**Glycine max C6SWA7, Small ubiquitin-related modifier**

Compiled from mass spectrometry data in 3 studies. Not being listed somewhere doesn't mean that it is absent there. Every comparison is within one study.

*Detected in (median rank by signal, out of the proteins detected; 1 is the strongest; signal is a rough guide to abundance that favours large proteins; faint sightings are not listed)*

- seed | rank 580 of 3500 (1 study)
- alternative protein food | rank 1100 of 4300 (1 study)
- leaf | rank 1400 of 7200 (1 study)